## DUF3120 domain-containing protein (BP0500), Bordetella pertussis

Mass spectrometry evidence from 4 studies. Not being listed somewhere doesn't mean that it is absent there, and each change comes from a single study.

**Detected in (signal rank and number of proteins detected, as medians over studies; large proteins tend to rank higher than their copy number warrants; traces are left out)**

- cultured cells	rank 780 of 1500 (3 studies, 120 to 1300)

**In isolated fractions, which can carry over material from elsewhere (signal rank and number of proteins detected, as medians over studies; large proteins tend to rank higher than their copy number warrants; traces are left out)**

- cultured cells, culture medium	rank 31 of 710 (1 study)

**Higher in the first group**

- Bordetella pertussis Tohama I cultured in Steiner-Scholte medium | hfq deletion vs wild type, both in iron-replete medium | quantified only in hfq mutant iron-replete (n=4)
- Bordetella pertussis Tohama I cultured in Steiner-Scholte medium | iron-depleted vs iron-replete medium, wild type | quantified only in WT iron-depleted (n=4)
- Bordetella pertussis Tohama I cultured in Steiner-Scholte medium | iron-depleted vs iron-replete medium, hfq mutant | 5.3-fold (n=4)

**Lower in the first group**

- Bordetella pertussis Tohama I bacterial cells grown in Stainer-Scholte medium | JN1 rplN 5'-UTR mutant vs wild type | 13-fold (n=3)
- TCA-precipitated culture supernatant of Bordetella pertussis Tohama I grown in Stainer-Scholte medium | JN1 rplN 5'-UTR mutant vs wild type | 86-fold (n=3)
- Bordetella pertussis Tohama I cells grown in Stainer-Scholte medium | 50 mM MgSO4 modulating conditions vs non-modulating conditions, in wild type | 9.8-fold (n=5)